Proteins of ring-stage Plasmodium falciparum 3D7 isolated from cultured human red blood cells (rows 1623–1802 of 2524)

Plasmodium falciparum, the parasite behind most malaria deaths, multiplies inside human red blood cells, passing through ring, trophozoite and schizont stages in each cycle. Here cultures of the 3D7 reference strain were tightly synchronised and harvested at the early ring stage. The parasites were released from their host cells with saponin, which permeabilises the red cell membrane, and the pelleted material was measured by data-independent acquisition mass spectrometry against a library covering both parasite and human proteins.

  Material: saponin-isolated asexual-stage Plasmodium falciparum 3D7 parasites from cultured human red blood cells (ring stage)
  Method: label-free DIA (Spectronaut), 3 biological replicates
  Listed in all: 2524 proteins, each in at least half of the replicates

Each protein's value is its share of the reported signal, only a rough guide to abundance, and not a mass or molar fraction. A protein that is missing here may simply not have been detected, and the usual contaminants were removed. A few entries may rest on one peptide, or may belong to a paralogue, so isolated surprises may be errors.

  PF3D7_0708100 DNA-directed RNA polymerases I, II, and III subunit RPABC5, putative  12 ppm
  PF3D7_0620500 cleavage stimulation factor subunit 1, putative  12 ppm
  PF3D7_0617000 mitochondrial import receptor subunit TOM40, putative  12 ppm
  ARHGEF12 Rho guanine nucleotide exchange factor 12 from Homo sapiens  12 ppm
  PF3D7_1321400 palmitoyltransferase DHHC8, putative  11 ppm
  SLC29A1 Equilibrative nucleoside transporter 1 from Homo sapiens  11 ppm
  PF3D7_0415600 GTP:AMP phosphotransferase  11 ppm
  PF3D7_1211200 conserved Plasmodium protein, unknown function  11 ppm
  PF3D7_1035200 S-antigen  11 ppm
  PF3D7_1232300 cytochrome b5, putative  11 ppm
  PF3D7_0311300 phosphatidylinositol 3- and 4-kinase, putative  11 ppm
  PF3D7_1311400 AP-1 complex subunit mu-1  11 ppm
  PF3D7_1443900 heat shock protein 90, putative  11 ppm
  PF3D7_0105400 conserved Plasmodium protein, unknown function  11 ppm
  PF3D7_1013200 conserved Plasmodium protein, unknown function  11 ppm
  PF3D7_1004500 conserved Plasmodium protein, unknown function  11 ppm
  PF3D7_1435600 conserved Plasmodium protein, unknown function  11 ppm
  PF3D7_1136900 subtilisin-like protease 2  11 ppm
  PF3D7_1454000 RNA-binding protein, putative  11 ppm
  PNPLA6 Patatin-like phospholipase domain-containing protein 6 from Homo sapiens  11 ppm
  PF3D7_0821400 conserved Plasmodium protein, unknown function  11 ppm
  PF3D7_1354500 adenylosuccinate synthetase  11 ppm
  PF3D7_0933200 calcyclin-binding protein, putative  11 ppm
  PF3D7_0615800 conserved oligomeric Golgi complex subunit 4, putative  11 ppm
  PF3D7_0411100 mediator of RNA polymerase II transcription subunit 8, putative  11 ppm
  PF3D7_0808300 ubiquitin regulatory protein, putative  11 ppm
  NAPA Alpha-soluble NSF attachment protein from Homo sapiens  11 ppm
  PF3D7_1448400 ubiquitin-protein ligase, putative  11 ppm
  PF3D7_1421900 copper transporter, putative  11 ppm
  PF3D7_0911100 conserved protein, unknown function  11 ppm
  PF3D7_0527600 conserved Plasmodium protein, unknown function  11 ppm
  PF3D7_0629100 nicotinate phosphoribosyltransferase, putative  11 ppm
  PF3D7_1354900 conserved Plasmodium protein, unknown function  11 ppm
  PF3D7_1303800 conserved Plasmodium protein, unknown function  11 ppm
  PF3D7_0905800 conserved Plasmodium protein, unknown function  11 ppm
  PF3D7_0824600 Fe-S cluster assembly protein DRE2, putative  11 ppm
  PF3D7_1429600 conserved Plasmodium protein, unknown function  11 ppm
  PF3D7_0813100 conserved Plasmodium protein, unknown function  10 ppm
  PF3D7_1224400 WD repeat-containing protein, putative  10 ppm
  ADD3 Gamma-adducin from Homo sapiens  10 ppm
  PF3D7_0936100 early transcribed membrane protein  10 ppm
  PF3D7_1423700 conserved Plasmodium protein, unknown function  10 ppm
  PF3D7_0606100 RNA-binding protein, putative  10 ppm
  PF3D7_0525200 structural maintenance of chromosomes protein 6, putative  10 ppm
  PF3D7_1348500 TBC domain protein, putative  10 ppm
  PF3D7_1331600 protein tyrosine phosphatase-like protein, putative  10 ppm
  PF3D7_0922600 glutamine synthetase, putative  10 ppm
  PF3D7_0615400 ribonuclease, putative  10 ppm
  PF3D7_0724600 protein kinase, putative  10 ppm
  PF3D7_0209100 patatin-like phospholipase, putative  10 ppm
  PF3D7_0818000 U4/U6.U5 small nuclear ribonucleoprotein, putative  10 ppm
  PF3D7_1314500 transmembrane emp24 domain-containing protein, putative  10 ppm
  PF3D7_0816000 ribosome assembly protein RRB1, putative  10 ppm
  PF3D7_0919800 TLD domain-containing protein  10 ppm
  PF3D7_1308400 conserved Plasmodium protein, unknown function  10 ppm
  C2orf88 Small membrane A-kinase anchor protein from Homo sapiens  10 ppm
  PF3D7_1415200 DNA-directed RNA polymerases I and III subunit RPAC2, putative  10 ppm
  PF3D7_1328500 alpha/beta-hydrolase, putative  10 ppm
  PF3D7_0512300 CDK-activating kinase assembly factor MAT1  10 ppm
  PF3D7_0710700 conserved Plasmodium protein, unknown function  10 ppm
  PF3D7_1335400 reticulocyte binding protein 2 homologue a  10 ppm
  PF3D7_0929900 conserved Plasmodium protein, unknown function  10 ppm
  PF3D7_1321500 3',5'-cyclic nucleotide phosphodiesterase beta, unspecified product  9.9 ppm
  PF3D7_1333400 conserved protein, unknown function  9.9 ppm
  PPP2R5B Serine/threonine-protein phosphatase 2A 56 kDa regulatory subunit beta isoform from Homo sapiens  9.9 ppm
  PF3D7_1228800 WD repeat-containing protein, putative  9.8 ppm
  HBM Hemoglobin subunit mu from Homo sapiens  9.8 ppm
  PF3D7_1127100 deoxyuridine 5'-triphosphate nucleotidohydrolase  9.8 ppm
  PF3D7_0606500 polypyrimidine tract-binding protein, putative  9.8 ppm
  PF3D7_1218400 triose or hexose phosphate/phosphate translocator, putative  9.7 ppm
  PF3D7_1132300 nucleic acid binding protein, putative  9.7 ppm
  PF3D7_1406700 vacuolar protein sorting-associated protein 29  9.7 ppm
  PF3D7_0424100 reticulocyte binding protein homologue 5  9.7 ppm
  PF3D7_0505200 actin-like protein, putative  9.6 ppm
  PF3D7_0820200 phosphatidylglycerophosphate synthase  9.6 ppm
  PF3D7_0803200 filament assembling protein, putative  9.6 ppm
  PF3D7_0415400 coatomer subunit zeta, putative  9.5 ppm
  PF3D7_1037700 enhancer of rudimentary homolog, putative  9.5 ppm
  PF3D7_1121700 protein GCN20  9.5 ppm
  PF3D7_1028400 nucleolar preribosomal assembly protein, putative  9.5 ppm
  PF3D7_1361600 Fe-S assembly protein IscX, putative  9.5 ppm
  PF3D7_0105200 heptatricopeptide repeat and RAP domain-containing protein, putative  9.5 ppm
  PF3D7_1339400 cytochrome c oxidase subunit ApiCOX14, putative  9.5 ppm
  PF3D7_1307900 tripartite motif protein, putative  9.5 ppm
  PF3D7_1445600 RNA-binding protein, putative  9.4 ppm
  PRDX1 Peroxiredoxin-1 from Homo sapiens  9.4 ppm
  PF3D7_1321800 protein transport protein SFT2, putative  9.4 ppm
  EIF1AY/EIF1AX Eukaryotic translation initiation factor 1A, Y-chromosomal from Homo sapiens  9.4 ppm
  PF3D7_1016400 serine/threonine protein kinase, FIKK family  9.4 ppm
  PF3D7_1233600 asparagine and aspartate rich protein 1  9.4 ppm
  PF3D7_1226300 haloacid dehalogenase-like hydrolase, putative  9.3 ppm
  PF3D7_0913300 conserved protein, unknown function  9.3 ppm
  PF3D7_0909600 conserved protein, unknown function  9.3 ppm
  PF3D7_1143100 AP2 domain transcription factor AP2-O, putative  9.3 ppm
  SOD1 Superoxide dismutase [Cu-Zn] from Homo sapiens  9.3 ppm
  PF3D7_1212800 succinate dehydrogenase  9.3 ppm
  PF3D7_1129400 rRNA (cytosine-C(5))-methyltransferase, putative  9.3 ppm
  PF3D7_1013900 translation initiation factor eIF-2B subunit delta, putative  9.3 ppm
  HSPB1 Heat shock protein beta-1 from Homo sapiens  9.2 ppm
  PF3D7_0307700 conserved Plasmodium protein, unknown function  9.2 ppm
  PF3D7_0828900 conserved protein, unknown function  9.2 ppm
  PRKACA cAMP-dependent protein kinase catalytic subunit alpha from Homo sapiens  9.2 ppm
  PSMA1 Proteasome subunit alpha type-1 from Homo sapiens  9.1 ppm
  PF3D7_0316300 inorganic pyrophosphatase, inorganic pyrophosphatase, putative  9.1 ppm
  PF3D7_0505700 conserved Plasmodium membrane protein, unknown function  9.1 ppm
  PF3D7_0305300 conserved Plasmodium membrane protein, unknown function  9.1 ppm
  PF3D7_0521700 ATP-dependent RNA helicase DDX1, putative  9.1 ppm
  PF3D7_0808200 plasmepsin X  9 ppm
  PF3D7_1336000 conserved Plasmodium protein, unknown function  9 ppm
  PF3D7_0203000 repetitive organellar protein, putative  9 ppm
  PF3D7_1321100 conserved Plasmodium protein, unknown function  9 ppm
  PF3D7_0114100 Pfmc-2TM Maurer's cleft two transmembrane protein  9 ppm
  PF3D7_1035500 merozoite surface protein 6  9 ppm
  SACM1L Phosphatidylinositol-3-phosphatase SAC1 from Homo sapiens  9 ppm
  PF3D7_1449500 AP2 domain transcription factor AP2-O5, putative  8.9 ppm
  PF3D7_1129900 major facilitator superfamily-related transporter, putative  8.9 ppm
  PF3D7_0724400 mitochondrial import inner membrane translocase subunit TIM14, putative  8.9 ppm
  PF3D7_0510500 topoisomerase I  8.9 ppm
  PF3D7_1134900 conserved Plasmodium protein, unknown function  8.9 ppm
  PF3D7_0513600 deoxyribodipyrimidine photo-lyase, putative  8.9 ppm
  PF3D7_1216900 DNA-binding chaperone, putative  8.9 ppm
  PF3D7_0529500 cell cycle regulator protein, putative  8.9 ppm
  PF3D7_0206700 adenylosuccinate lyase  8.8 ppm
  PF3D7_0103100 vacuolar protein sorting-associated protein 51, putative  8.8 ppm
  PF3D7_0620400 merozoite surface protein 10  8.8 ppm
  PF3D7_1234600 protein TOC75, putative  8.8 ppm
  PF3D7_0909700 FHA domain protein, putative  8.7 ppm
  PF3D7_0714500 transcription elongation factor s-II, putative  8.7 ppm
  VAMP3 Vesicle-associated membrane protein 3 from Homo sapiens  8.7 ppm
  PF3D7_1460500 conserved Plasmodium protein, unknown function  8.7 ppm
  PF3D7_0302800 RNA-binding protein, putative  8.7 ppm
  CPNE1 Copine-1 from Homo sapiens  8.6 ppm
  PF3D7_1417700 conserved protein, unknown function  8.6 ppm
  PF3D7_0504400 ATP-dependent helicase, putative  8.6 ppm
  MSH3 DNA mismatch repair protein Msh3 from Homo sapiens  8.6 ppm
  PF3D7_0932300 M18 aspartyl aminopeptidase  8.6 ppm
  PF3D7_0804500 conserved Plasmodium membrane protein, unknown function  8.6 ppm
  ABCC4 ATP-binding cassette sub-family C member 4 from Homo sapiens  8.5 ppm
  PGM3 Phosphoacetylglucosamine mutase from Homo sapiens  8.5 ppm
  PF3D7_0906100 vacuolar protein sorting-associated protein 46, putative  8.5 ppm
  PF3D7_0511200 stearoyl-CoA desaturase  8.5 ppm
  PF3D7_1122100 GPI transamidase component GPI16, putative  8.5 ppm
  PF3D7_0612100 eukaryotic translation initiation factor 3 subunit L, putative  8.5 ppm
  PF3D7_1459600 conserved Plasmodium protein, unknown function  8.5 ppm
  PF3D7_1427500 DNA mismatch repair protein MSH2, putative  8.5 ppm
  PF3D7_1107200 conserved protein, unknown function  8.4 ppm
  PF3D7_1318000 conserved protein, unknown function  8.4 ppm
  PF3D7_1325400 conserved Plasmodium protein, unknown function  8.4 ppm
  PF3D7_0618700 trafficking protein particle complex subunit 6A, putative  8.4 ppm
  PF3D7_0104300 ubiquitin carboxyl-terminal hydrolase 1, putative  8.3 ppm
  PF3D7_0417500 memo-like protein  8.3 ppm
  PF3D7_0418200 eukaryotic translation initiation factor 3 subunit M, putative  8.3 ppm
  PF3D7_1308000 conserved Plasmodium membrane protein, unknown function  8.3 ppm
  PF3D7_1475600 bromodomain protein, putative  8.3 ppm
  PF3D7_1249500 protein CutA, putative  8.3 ppm
  PF3D7_0607700 conserved Plasmodium protein, unknown function  8.3 ppm
  PF3D7_0810200 ABC1 family, putative  8.2 ppm
  PF3D7_0104500 conserved protein, unknown function  8.2 ppm
  LMAN2 Vesicular integral-membrane protein VIP36 from Homo sapiens  8.2 ppm
  PF3D7_0207700 serine repeat antigen 4  8.2 ppm
  PFKM ATP-dependent 6-phosphofructokinase, muscle type from Homo sapiens  8.2 ppm
  PF3D7_1125400 mitochondrial import inner membrane translocase subunit TIM44, putative  8.2 ppm
  PF3D7_1461600 splicing factor 3B subunit 2, putative  8.2 ppm
  PF3D7_1124100 BEACH domain-containing protein, putative  8.2 ppm
  PF3D7_1130700 structural maintenance of chromosomes protein 1, putative  8.2 ppm
  PF3D7_1366500 nucleoside diphosphate kinase  8.1 ppm
  PF3D7_0423600 conserved Plasmodium protein, unknown function  8.1 ppm
  PF3D7_1449100 CLASP domain-containing protein, putative  8.1 ppm
  P4HB Protein disulfide-isomerase from Homo sapiens  8.1 ppm
  RAPGEF6 Rap guanine nucleotide exchange factor 6 from Homo sapiens  8.1 ppm
  FN3K Fructosamine-3-kinase from Homo sapiens  8 ppm
  PF3D7_1033900 ubiquitin-conjugating enzyme E2, putative  8 ppm
  PF3D7_0424200 reticulocyte binding protein homologue 4  8 ppm
  PF3D7_0519200 V-type proton ATPase 16 kDa proteolipid subunit  8 ppm
  PF3D7_1459000 ATP-dependent RNA helicase DBP5  8 ppm
  PSMD10 26S proteasome non-ATPase regulatory subunit 10 from Homo sapiens  8 ppm
  PF3D7_0525300 conserved protein, unknown function  8 ppm
  PF3D7_1359600 conserved Plasmodium protein, unknown function  8 ppm
  PF3D7_1117100 ubiquitin carboxyl-terminal hydrolase UCH54  8 ppm
  PF3D7_0925500 thioredoxin-like protein 2  7.9 ppm